**Monosome-fraction proteins of imbibed versus after-ripened Arabidopsis thaliana Cvi-0 seeds [1-251 of 1255]**

Seeds of the deeply dormant Cape Verde Islands (Cvi-0) accession were stored dry for about three months to after-ripen, then either sampled dry or imbibed for 48 h on wet filter paper. Seed extracts made in cycloheximide-containing buffer were separated on sucrose gradients, and the monosome fraction, which holds single ribosomes together with other complexes of similar size, was analysed by label-free proteomics. The comparison follows how proteins sedimenting with monosomes shift as dry seeds take up water.

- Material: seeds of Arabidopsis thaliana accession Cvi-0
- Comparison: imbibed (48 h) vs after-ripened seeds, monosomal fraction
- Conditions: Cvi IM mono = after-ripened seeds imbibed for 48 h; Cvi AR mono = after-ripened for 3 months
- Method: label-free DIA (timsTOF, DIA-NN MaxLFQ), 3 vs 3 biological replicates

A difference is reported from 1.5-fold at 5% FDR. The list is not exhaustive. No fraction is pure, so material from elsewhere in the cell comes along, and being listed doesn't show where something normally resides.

Of 5503 proteins compared, 461 were higher and 794 lower in “Cvi IM mono” than in “Cvi AR mono”.

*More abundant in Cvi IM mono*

| Symbol | Accession | Protein name | Fold | Replicates agreeing |
| --- | --- | --- | --- | --- |
| PBP1 | O04314 | PYK10-binding protein 1 | 21x | 3/3 |
| At5g24970 | F4KIL1 | Protein kinase superfamily protein | 12x | 3/3 |
| TUBA5/TUBA3 | B9DHQ0 | Tubulin alpha-5 chain | 11x | 3/3 |
| At4g19880 | F4JU03 | Glutathione S-transferase family protein | 10x | 3/3 |
| CP29A | Q43349 | 29 kDa ribonucleoprotein, chloroplastic | 9x | 3/3 |
| RBG4 | Q9LIS2 | Glycine-rich RNA-binding protein 4, mitochondrial | 8.8x | 3/3 |
| CATHB3 | Q94K85 | Cathepsin B-like protease 3 | 8.8x | 3/3 |
| XTH17/XTH19/XTH18 | O80803 | Probable xyloglucan endotransglucosylase/hydrolase protein 17 | 8.5x | 3/3 |
| HDT1 | Q9FVE6 | Histone deacetylase HDT1 | 8x | 3/3 |
| MTERF13 | O80704 | At1g61990/F8K4_18 | 7.4x | 3/3 |
| PWP2 | Q8VYZ5 | Periodic tryptophan protein 2 | 7x | 3/3 |
| NPSN11 | Q944A9 | Novel plant SNARE 11 | 7x | 2/2 |
| GSTF3 | Q9SLM6 | Glutathione S-transferase F3 | 6.9x | 3/3 |
| NRP2/NRP1 | Q8LC68 | NAP1-related protein 2 | 6.9x | 3/3 |
| At3g06530 | Q9C8Z4 | Uncharacterized protein At3g06530 | 6.8x | 3/3 |
| psbE | P56779 | Cytochrome b559 subunit alpha | 6.6x | 3/3 |
| HSP17.4B | Q9SYG1 | 17.4 kDa class III heat shock protein | 6.4x | 3/3 |
| TUBB2/TUBB3 | Q56YW9 | Tubulin beta-2 chain | 6.2x | 3/3 |
| At5g46580 | Q9LS25 | Pentatricopeptide repeat-containing protein At5g46580, chloroplastic | 6.1x | 3/3 |
| NAP1;2 | Q9ZUP3 | Nucleosome assembly protein 1;2 | 6x | 3/3 |
| ALS | P17597 | Acetolactate synthase, chloroplastic | 5.9x | 3/3 |
| At4g37480 | F4JS27 | Chaperone DnaJ-domain superfamily protein | 5.9x | 3/3 |
| ACT5/ACT2/ACT8 | Q8RYC2 | Putative actin-5 | 5.7x | 3/3 |
| CAT2 | P25819 | Catalase-2 | 5.7x | 3/3 |
| CP31A | Q04836 | 31 kDa ribonucleoprotein, chloroplastic | 5.7x | 3/3 |
| HTD1 | Q9ZUN8 | Protein HEAT STRESS TOLERANT DWD 1 | 5.5x | 3/3 |
| T23J7.130 | Q9STT3 | Aldose 1-epimerase | 5.5x | 3/3 |
| Mge2 | Q8LB47 | GrpE protein homolog 2, mitochondrial | 5.5x | 3/3 |
| PSD | Q7PC79 | Exportin-T | 5.5x | 3/3 |
| Mge1 | Q9FLP3 | GrpE protein homolog 1, mitochondrial | 5.4x | 3/3 |
| VHA-a2 | Q9SJT7 | V-type proton ATPase subunit a2 | 5.4x | 3/3 |
| At1g23120 | A0A1P8AW70 | Polyketide cyclase/dehydrase and lipid transport superfamily protein | 5.4x | 3/3 |
| MTACP2 | O80800 | Acyl carrier protein 2, mitochondrial | 5.4x | 3/3 |
| GCP2 | Q9C5H9 | Gamma-tubulin complex component 2 | 5.3x | 3/3 |
| ABC1 | Q9SBB2 | Protein ABC transporter 1, mitochondrial | 5.3x | 3/3 |
| At5g06120 | F4K2C1 | ARM repeat superfamily protein | 5.3x | 3/3 |
| CTU2 | O65628 | Cytoplasmic tRNA 2-thiolation protein 2 | 5.2x | 3/3 |
| HSP17.7 | O81822 | 17.7 kDa class II heat shock protein | 5.1x | 3/3 |
| HSP22.0 | Q38806 | 22.0 kDa heat shock protein | 5.1x | 3/3 |
| MSL9 | Q84M97 | Mechanosensitive ion channel protein 9 | 5x | 3/3 |
| At2g26110 | O80986 | At2g26110 | 4.9x | 3/3 |
| XPD | Q8W4M7 | General transcription and DNA repair factor IIH helicase subunit XPD | 4.9x | 3/3 |
| XPO1B | F4IZR5 | Protein EXPORTIN 1B | 4.9x | 3/3 |
| F1C9.29 | Q9S7R2 | F1C9.29 protein | 4.9x | 3/3 |
| TIM50 | Q8VYE2 | Mitochondrial import inner membrane translocase subunit TIM50 | 4.9x | 3/3 |
| PYR1 | O49686 | Abscisic acid receptor PYR1 | 4.8x | 3/3 |
| PME18 | Q1JPL7 | Pectinesterase/pectinesterase inhibitor 18 | 4.7x | 3/3 |
| RPL7A | Q9SAI5 | Large ribosomal subunit protein uL30z | 4.7x | 3/3 |
| At4g17550 | O23596 | Putative glycerol-3-phosphate transporter 4 | 4.7x | 3/3 |
| RPL3B | Q9LRN8 | Large ribosomal subunit protein uL3m | 4.7x | 3/3 |
| At2g47780 | O82246 | REF/SRPP-like protein At2g47780 | 4.6x | 3/3 |
| HSP23.6 | Q96331 | 23.6 kDa heat shock protein, mitochondrial | 4.6x | 3/3 |
| XPO1 | Q9SMV6 | Protein EXPORTIN 1A | 4.6x | 3/3 |
| FRS12 | Q3E7I5 | Protein FAR1-RELATED SEQUENCE 12 | 4.5x | 3/3 |
| TUBB4 | P24636 | Tubulin beta-4 chain | 4.5x | 3/3 |
| NADK3 | Q500Y9 | NADH kinase | 4.5x | 3/3 |
| HSP17.4A | P19036 | 17.4 kDa class I heat shock protein | 4.4x | 3/3 |
| MKK3 | O80396 | Mitogen-activated protein kinase kinase 3 | 4.4x | 3/3 |
| MO2 | O81816 | Monooxygenase 2 | 4.4x | 3/3 |
| ND1 | P92558 | NADH-ubiquinone oxidoreductase chain 1 | 4.4x | 3/3 |
| TUBB1/TUBB4/TUBB5/… | P12411 | Tubulin beta-1 chain | 4.3x | 3/3 |
| MORF8 | Q9LKA5 | Multiple organellar RNA editing factor 8, chloroplastic/mitochondrial | 4.3x | 3/3 |
| MORF5 | Q9C7Y2 | Multiple organellar RNA editing factor 5, chloroplastic/mitochondrial | 4.3x | 3/3 |
| RIDA | Q94JQ4 | Reactive Intermediate Deaminase A, chloroplastic | 4.2x | 3/3 |
| MOS14 | Q8GUL2 | Transportin MOS14 | 4.2x | 3/3 |
| HSA32 | Q8GWL1 | Protein HEAT-STRESS-ASSOCIATED 32 | 4.2x | 3/3 |
| At3g07690 | Q9S785 | Glycerol-3-phosphate dehydrogenase [NAD(+)] At3g07690, cytosolic | 4.1x | 3/3 |
| At1g08220 | Q0WRX7 | ATPase complex subunit | 4.1x | 3/3 |
| At5g02050 | Q9LZM6 | At5g02050 | 4x | 3/3 |
| At5g14450 | Q9LY84 | GDSL esterase/lipase At5g14450 | 3.9x | 3/3 |
| At1g08110 | Q8H0V3 | Lactoylglutathione lyase | 3.9x | 3/3 |
| DHS1 | P29976 | Phospho-2-dehydro-3-deoxyheptonate aldolase 1, chloroplastic | 3.9x | 3/3 |
| MUD21.5 | F4K250 | Ran-binding protein in the microtubule-organising centre protein | 3.9x | 3/3 |
| At5g01670 | F4K9G7 | NAD(P)-linked oxidoreductase superfamily protein | 3.9x | 3/3 |
| At5g42250 | Q9FH04 | Alcohol dehydrogenase-like 7 | 3.9x | 3/3 |
| At5g27970 | F4K5S0 | ARM repeat superfamily protein | 3.9x | 3/3 |
| IWS1 | F4ICK8 | Protein IWS1 homolog 1 | 3.9x | 3/3 |
| At2g28790 | A0A1P8B068 | Pathogenesis-related thaumatin superfamily protein | 3.8x | 3/3 |
| VHA-a3 | Q8W4S4 | V-type proton ATPase subunit a3 | 3.8x | 3/3 |
| AVP1 | P31414 | Pyrophosphate-energized vacuolar membrane proton pump 1 | 3.8x | 3/3 |
| CP33 | Q39061 | RNA-binding protein CP33, chloroplastic | 3.8x | 3/3 |
| DTX33 | Q9SX83 | Protein DETOXIFICATION 33 | 3.8x | 3/3 |
| ALDH3F1 | Q70E96 | Aldehyde dehydrogenase family 3 member F1 | 3.8x | 3/3 |

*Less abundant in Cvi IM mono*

| Gene | Accession | Protein | Fold | Replicates agreeing |
| --- | --- | --- | --- | --- |
| LTP3 | Q9LLR7 | Non-specific lipid-transfer protein 3 | 29x | 3/3 |
| LTP4 | Q9LLR6 | Non-specific lipid-transfer protein 4 | 29x | 3/3 |
| AT1G11170.1 | Q8S9J5 | At1g11170/T28P6_16 | 27x | 2/2 |
| M10 | O81483 | Late embryogenesis abundant protein M10 | 27x | 2/2 |
| ESP | Q8RY71 | N-(sulfonatooxy)alkenimidothioic acid sulfate-lyase (epithionitrile-forming) | 25x | 3/3 |
| At3g63540 | P82658 | Thylakoid lumenal 19 kDa protein, chloroplastic | 18x | 3/3 |
| psaD1 | Q9S7H1 | Photosystem I reaction center subunit II-1, chloroplastic | 14x | 2/2 |
| NPF7.2 | Q8GXN2 | Protein NRT1/ PTR FAMILY 7.2 | 13x | 2/2 |
| TMN2/TMN3 | Q940S0 | Transmembrane 9 superfamily member 2 | 13x | 3/3 |
| P4H9 | Q8VZJ7 | Probable prolyl 4-hydroxylase 9 | 12x | 2/2 |
| MXA21.18 | Q9FF40 | Bifunctional inhibitor/lipid-transfer protein/seed storage 2S albumin superfamily protein | 11x | 3/3 |
| PSBQ1 | Q9XFT3 | Oxygen-evolving enhancer protein 3-1, chloroplastic | 11x | 3/3 |
| PER34 | Q9SMU8 | Peroxidase 34 | 11x | 3/3 |
| RRA3 | Q9LN62 | Arabinosyltransferase RRA3 | 11x | 3/3 |
| MXA21.17 | Q9FF39 | Bifunctional inhibitor/lipid-transfer protein/seed storage 2S albumin superfamily protein | 11x | 3/3 |
| CCD4 | O49675 | Probable carotenoid cleavage dioxygenase 4, chloroplastic | 10x | 3/3 |
| XXT5 | Q9CA75 | Probable xyloglucan 6-xylosyltransferase 5 | 10x | 3/3 |
| GALT6 | Q9LV16 | Hydroxyproline O-galactosyltransferase GALT6 | 9.6x | 2/2 |
| DL4565C | Q93ZN3 | AT4g17070/dl4565c | 9.5x | 3/3 |
| At3g27230 | Q9LK30 | At3g27230 | 9.4x | 3/3 |
| RZ1A | Q9LIN3 | Glycine-rich RNA-binding protein RZ1A | 9.4x | 3/3 |
| B3GALT7 | Q6NQB7 | Beta-1,3-galactosyltransferase 7 | 9.4x | 2/2 |
| ELD1 | Q9C9Z9 | Glycosyltransferase-like KOBITO 1 | 9.4x | 2/2 |
| At4g10140 | Q9SN29 | Transmembrane protein | 9.1x | 2/2 |
| TMN3 | Q9ZPS7 | Transmembrane 9 superfamily member 3 | 9.1x | 3/3 |
| At3g11320 | Q5XF09 | Probable sugar phosphate/phosphate translocator At3g11320 | 9x | 3/3 |
| CGR3 | Q0WPN7 | Probable pectin methylesterase CGR3 | 8.9x | 3/3 |
| QSOX1 | Q8W4J3 | Sulfhydryl oxidase 1 | 8.9x | 3/3 |
| OFUT39 | Q0WUZ5 | O-fucosyltransferase 39 | 8.8x | 3/3 |
| GAUT9 | Q9FWA4 | Probable galacturonosyltransferase 9 | 8.8x | 3/3 |
| RRA2 | Q9C9Q5 | Arabinosyltransferase RRA2 | 8.6x | 3/3 |
| CSLC5 | Q9SB75 | Probable xyloglucan glycosyltransferase 5 | 8.6x | 3/3 |
| At1g36980 | Q949Z8 | Transmembrane 50A-like protein | 8.5x | 3/3 |
| QUA2 | Q9C9Q8 | Probable pectin methyltransferase QUA2 | 8.3x | 3/3 |
| HPAT1 | Q8W4E6 | Hydroxyproline O-arabinosyltransferase 1 | 8.3x | 3/3 |
| CYTB5-B | O48845 | Cytochrome b5 isoform B | 8.2x | 3/3 |
| At4g27700 | Q94A65 | Rhodanese-like domain-containing protein 14, chloroplastic | 8.2x | 3/3 |
| CASP | Q9LS42 | Protein CASP | 8.1x | 3/3 |
| AT4G12700.1 | Q9SU16 | At4g12700 | 7.9x | 3/3 |
| TMN6 | Q9C720 | Transmembrane 9 superfamily member 6 | 7.9x | 2/2 |
| CLSC5 | Q8RWB7 | Probable methyltransferase At1g29790 | 7.7x | 3/3 |
| At5g14430 | Q8VZV7 | Probable methyltransferase PMT9 | 7.6x | 3/3 |
| At3g25160 | Q5PNU5 | At3g25160 | 7.6x | 3/3 |
| SPPL4 | Q0WMJ8 | Signal peptide peptidase-like 4 | 7.4x | 2/2 |
| At1g62305 | Q6DST3 | At1g62305 | 7.2x | 3/3 |
| At3g11530 | F4J6B8 | Vacuolar protein sorting 55 (VPS55) family protein | 7.1x | 3/3 |
| SERGT1 | Q8VYF9 | Peptidyl serine alpha-galactosyltransferase | 7.1x | 3/3 |
| VHA-G1 | O82628 | V-type proton ATPase subunit G1 | 7x | 3/3 |
| PAL4 | Q9SS45 | Phenylalanine ammonia-lyase 4 | 7x | 3/3 |
| SIA2 | Q8RY00 | Sialyltransferase-like protein 2 | 7x | 3/3 |
| VPS3 | F4I312 | Vacuolar sorting protein 3 | 6.9x | 3/3 |
| UCH1 | Q9FFF2 | Ubiquitin carboxyl-terminal hydrolase | 6.9x | 2/2 |
| TMN1 | Q940G0 | Transmembrane 9 superfamily member 1 | 6.8x | 3/3 |
| CYP97C1 | Q6TBX7 | Carotene epsilon-monooxygenase, chloroplastic | 6.8x | 2/2 |
| P4H1 | Q9ZW86 | Prolyl 4-hydroxylase 1 | 6.8x | 2/2 |
| TMN7 | Q9LIC2 | Transmembrane 9 superfamily member 7 | 6.7x | 3/3 |
| At2g34970 | O64760 | Translation initiation factor eIF2B subunit epsilon | 6.6x | 3/3 |
| PSBO1/PSBO2 | P23321 | Oxygen-evolving enhancer protein 1-1, chloroplastic | 6.6x | 3/3 |
| LHT1 | Q9FKS8 | Lysine histidine transporter 1 | 6.6x | 3/3 |
| TPS09 | Q8L7G4 | Terpenoid synthase 9 | 6.5x | 2/2 |
| AT4G38500.1 | Q94AV6 | AT4g38500/F20M13_60 | 6.4x | 3/3 |
| RER1C | Q9ZWI7 | Protein RER1C | 6.3x | 3/3 |
| At2g38465 | Q8S8P4 | Expressed protein | 6.3x | 2/2 |
| At1g67300 | Q9FYG3 | Probable plastidic glucose transporter 2 | 6.3x | 3/3 |
| At3g23300 | Q8H118 | Probable methyltransferase PMT1 | 6.2x | 3/3 |
| NRPB1 | P18616 | DNA-directed RNA polymerase II subunit RPB1 | 6.2x | 3/3 |
| XLT2 | F4K6F1 | Xyloglucan galactosyltransferase XLT2 | 6.2x | 3/3 |
| At2g27260 | Q9XIN3 | At2g27260/F12K2.16 | 6.1x | 3/3 |
| RH11 | Q8LA13 | DEAD-box ATP-dependent RNA helicase 11 | 6.1x | 3/3 |
| UXS1 | Q8VZC0 | UDP-glucuronic acid decarboxylase 1 | 6.1x | 3/3 |
| At1g72480 | Q9C9E6 | Lung seven transmembrane receptor family protein | 6x | 3/3 |
| MJE4.15 | Q9FJS3 | Glycine-rich protein family | 6x | 3/3 |
| PMDH2 | Q9ZP05 | Malate dehydrogenase 2, peroxisomal | 6x | 3/3 |
| At1g78820/At1g78830 | Q9ZVA1 | EP1-like glycoprotein 1 | 6x | 3/3 |
| IPUT1 | Q8GWB7 | Inositol phosphorylceramide glucuronosyltransferase 1 | 6x | 3/3 |
| P4H3 | Q9LN20 | Probable prolyl 4-hydroxylase 3 | 6x | 3/3 |
| MSJ1.26 | Q9FGF4 | DNA polymerase V family | 5.9x | 3/3 |
| GOS12 | O22151 | Golgi SNAP receptor complex member 1-2 | 5.9x | 3/3 |
| At3g11960 | Q84R20 | Cleavage and polyadenylation specificity factor (CPSF) A subunit protein | 5.9x | 3/3 |
| AT2G04280.1 | Q9SI07 | At2g04280 | 5.9x | 3/3 |
| TMN4 | Q9FHT4 | Transmembrane 9 superfamily member 4 | 5.9x | 3/3 |
| GNTI | Q9XGM8 | Alpha-1,3-mannosyl-glycoprotein 2-beta-N-acetylglucosaminyltransferase | 5.9x | 3/3 |
| UXS4/UXS2 | Q8S8T4 | UDP-glucuronic acid decarboxylase 4 | 5.8x | 3/3 |
| At4g38790 | Q8LD89 | ER lumen protein retaining receptor family protein | 5.8x | 3/3 |

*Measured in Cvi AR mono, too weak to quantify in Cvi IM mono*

| Gene | Protein id | Description | Replicates detected |
| --- | --- | --- | --- |
| TMN10 | Q8RWW1 | Transmembrane 9 superfamily member 10 | 3/3 |
| dl3915c | O23426 | AT4g15750/dl3915c | 3/3 |
| PSBO2 | Q9S841 | Oxygen-evolving enhancer protein 1-2, chloroplastic | 3/3 |
| At5g03180 | F4KF77 | RING/U-box superfamily protein | 3/3 |
| CWLP | A0A1I9LSA3 | Cell wall-plasma membrane linker protein | 3/3 |
| STR9 | O48529 | Rhodanese-like domain-containing protein 9, chloroplastic | 3/3 |
| STP4 | Q39228 | Sugar transport protein 4 | 3/3 |
| LUC7RL | P94088 | Arginine-aspartate-rich RNA binding protein-like | 3/3 |
| At2g25520 | Q9SKJ7 | Probable sugar phosphate/phosphate translocator At2g25520 | 3/3 |
| F-ATMBP | Q9SAV1 | Myrosinase-binding protein 2 | 3/3 |
| MUR4 | Q9SA77 | UDP-arabinose 4-epimerase 1 | 3/3 |
| FUT3 | Q9CA71 | Fucosyltransferase 3 | 3/3 |
| T10D17_70 | Q9LXM0 | Peptidyl-prolyl cis-trans isomerase G | 3/3 |
| ENODL10 | A0A1P8BFN6 | Early nodulin-like protein 10 | 3/3 |
| ARGAH2 | Q9ZPF5 | Arginase 2, chloroplastic/mitochondrial | 3/3 |
| GASA10 | Q8LFM2 | Gibberellin-regulated protein 10 | 3/3 |
| LOX2 | P38418 | Lipoxygenase 2, chloroplastic | 3/3 |
| UBL5 | Q9FGZ9 | Ubiquitin-like protein 5 | 3/3 |
| At1g11940 | Q8GYH0 | Core-2/I-branching beta-1,6-N-acetylglucosaminyltransferase family protein | 3/3 |
| PSAN | P49107 | Photosystem I reaction center subunit N, chloroplastic | 3/3 |
| At1g11020 | Q8GYT4 | RING/FYVE/PHD zinc finger superfamily protein | 3/3 |
| psaC | P62090 | Photosystem I iron-sulfur center | 3/3 |
| GUX3 | Q8W4A7 | Putative UDP-glucuronate:xylan alpha-glucuronosyltransferase 3 | 3/3 |
| At1g61730 | Q9SYA9 | Probable transcription factor At1g61730 | 3/3 |
| SOV | Q0WPN0 | Inactive exonuclease DIS3L2 | 3/3 |
| RABG3A | Q948K8 | Ras-related protein RABG3a | 3/3 |
| LTPG6 | F4I082 | Non-specific lipid transfer protein GPI-anchored 6 | 3/3 |
| At1g07360 | Q9LNV5 | Zinc finger CCCH domain-containing protein 4 | 3/3 |
| P4H7 | Q8L970 | Probable prolyl 4-hydroxylase 7 | 3/3 |
| At3g26950 | Q6NQ93 | At3g26950 | 3/3 |
| APY2 | Q9SPM5 | Apyrase 2 | 3/3 |
| AT1G08040.1 | Q93ZR2 | Putative storage protein | 3/3 |
| LIG4 | Q9LL84 | DNA ligase 4 | 3/3 |
| RIQ1 | Q9SD79 | Wiskott-aldrich syndrome family protein, putative (DUF1118) | 3/3 |
| AHL11 | Q8L7L5 | AT-hook motif nuclear-localized protein 11 | 3/3 |
| At4g24930 | Q9SW33 | Thylakoid lumenal 17.9 kDa protein, chloroplastic | 3/3 |
| QCR7-1 | Q9SUU5 | Cytochrome b-c1 complex subunit 7-1, mitochondrial | 3/3 |
| VSP2 | O82122 | Vegetative storage protein 2 | 3/3 |
| STKL1 | Q8LG05 | Transcription factor STKL1 | 3/3 |
| MED17 | F4K460 | Mediator of RNA polymerase II transcription subunit 17 | 3/3 |
| PSAE1 | Q9S831 | Photosystem I reaction center subunit IV A, chloroplastic | 3/3 |
| At1g62610 | F4HYU6 | NAD(P)-binding Rossmann-fold superfamily protein | 3/3 |
| ENODL1 | Q9FN39 | Early nodulin-like protein 1 | 3/3 |
| XYLT | Q9LDH0 | Beta-1,2-xylosyltransferase | 3/3 |
| B''EPSILON/B''ALPHA | Q84JI6 | Probable serine/threonine protein phosphatase 2A regulatory subunit B''epsilon | 3/3 |
| JAL23 | O80948 | Jacalin-related lectin 23 | 3/3 |
| SBT6.1 | Q0WUG6 | Subtilisin-like protease SBT6.1 | 3/3 |
| AT1G53040.1 | Q0WNW2 | Putative tRNA (Met) cytidine acetyltransferase | 3/3 |
| F18P9_110 | Q9M1L0 | AT3g42950/F18P9_110 | 3/3 |
| At4g31115 | B3H5W4 | DUF1997 family protein, putative (DUF1997) | 3/3 |
| T16K5.230 | Q9M2X0 | Glycosyl hydrolase family protein 43 | 3/3 |
| ALIS2 | Q67YS6 | Putative ALA-interacting subunit 2 | 3/3 |
| A6 | Q06915 | Probable glucan endo-1,3-beta-glucosidase A6 | 3/3 |
| HCF244 | O65502 | Protein HIGH CHLOROPHYLL FLUORESCENCE PHENOTYPE 244, chloroplastic | 3/3 |
| At4g39840 | Q9SMR9 | Cell wall integrity/stress response component-like protein | 3/3 |
| GDPDL1 | Q7Y208 | Glycerophosphodiester phosphodiesterase GDPDL1 | 3/3 |
| TET4 | Q9LSS4 | Tetraspanin-4 | 3/3 |
| CHR12 | F4J9M5 | Probable ATP-dependent DNA helicase CHR12 | 3/3 |
| At5g15780 | Q9LFU8 | At5g15780 | 3/3 |
| PYRR | Q9STY4 | Riboflavin biosynthesis protein PYRR, chloroplastic | 3/3 |
| At4g13210 | Q9SVQ6 | Putative pectate lyase 14 | 3/3 |
| At2g32580 | O80895 | Expressed protein | 3/3 |
| ATG8H | Q8S925 | Autophagy-related protein 8h | 3/3 |
| At3g59390 | F4J8A2 | SREBP regulating gene protein | 3/3 |
| At1g56660 | Q9FXB5 | F25P12.91 protein | 3/3 |
| OFUT13 | Q8RY81 | O-fucosyltransferase 13 | 3/3 |
| FBA5 | O65581 | Fructose-bisphosphate aldolase 5, cytosolic | 3/3 |
| PRP38 | Q8LB54 | Pre-mRNA-splicing factor 38 | 3/3 |
| RMD5 | Q9T075 | Protein RMD5 homolog | 3/3 |
| KIN2 | P31169 | Stress-induced protein KIN2 | 3/3 |
| At5g43450 | Q9LSW6 | 1-aminocyclopropane-1-carboxylate oxidase homolog 10 | 3/3 |
| At1g53710 | A8MQN4 | Calcineurin-like metallo-phosphoesterase superfamily protein | 3/3 |
| At1g07310 | Q9LNV0 | Calcium-dependent lipid-binding (CaLB domain) family protein | 3/3 |
| At2g44790 | O80517 | Uclacyanin-2 | 3/3 |
| F24K9.9 | Q9CAY4 | At3g11420 | 3/3 |
| THA1 | Q8RXU4 | Low-specificity L-threonine aldolase 1 | 3/3 |
| GAUT4 | Q93ZX7 | Probable galacturonosyltransferase 4 | 3/3 |
| IRX14 | Q8L707 | Beta-1,4-xylosyltransferase IRX14 | 3/3 |
| ELO2 | Q9SQV0 | very-long-chain 3-oxoacyl-CoA synthase | 3/3 |
| At3g60440 | F4JBU0 | Phosphoglycerate mutase family protein | 3/3 |
| TBL35 | Q8RXQ1 | Protein trichome birefringence-like 35 | 3/3 |
| RFS2 | Q94A08 | Probable galactinol--sucrose galactosyltransferase 2 | 3/3 |
| XTH22 | Q38857 | Xyloglucan endotransglucosylase/hydrolase protein 22 | 3/3 |
| CID9 | Q9LRR6 | Polyadenylate-binding protein-interacting protein 9 | 3/3 |

Imbibed seeds have more tubulin, actin, catalase-2 and nucleosome assembly proteins, while lipid transfer proteins LTP3 and LTP4 and the late embryogenesis abundant protein M10 fall sharply. Several Golgi glycosyltransferases, such as XXT5, GALT6 and RRA3, are also lower. Sucrose-gradient fractions are crude, so membrane vesicles and other co-sedimenting complexes contribute to these changes alongside ribosome-bound proteins.